Staphylococcus aureus lukS-PV Panton-Valentine leukocidin, LukS-PV

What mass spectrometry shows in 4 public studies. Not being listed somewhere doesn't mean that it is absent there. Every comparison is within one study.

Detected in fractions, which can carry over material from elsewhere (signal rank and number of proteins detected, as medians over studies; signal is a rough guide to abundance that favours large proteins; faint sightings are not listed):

- cultured cells, culture medium [#12 of 500 (3 studies, 6 to 18)]

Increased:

- 500 µM 2,2-dipyridyl (6 h) vs untreated, in Staphylococcus aureus USA300 LAC wild-type cells grown in TSB: 6.3× (n=3)
- 6 h vs 3 h of growth, in cells of Staphylococcus aureus USA300 LAC grown in TSB: 2.3× (n=4)
- 16 h vs 3 h of growth, in cells of Staphylococcus aureus USA300 LAC grown in TSB: 2.1× (n=4)
- 6 h vs 3 h of growth, in secreted proteins from Staphylococcus aureus USA300 LAC cultures grown in TSB: 2.2× (n=4)

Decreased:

- xdrA mutant vs wild type, mid-exponential phase (5 h), in secreted proteins (TCA-precipitated culture supernatant) of Staphylococcus aureus USA300 LAC grown in TSB for 5 h: 2.8× (n=3)
- xdrA mutant vs wild type, stationary phase (15 h), in secreted proteins (TCA-precipitated culture supernatant) of Staphylococcus aureus USA300 LAC grown in TSB for 15 h: 1.9× (n=3)
- SS1045B (0.5 uM, 18 h) vs DMSO vehicle, in culture supernatant (secretome) of methicillin-resistant Staphylococcus aureus MRSA-1369 grown in chemically defined medium: 2× (n=3)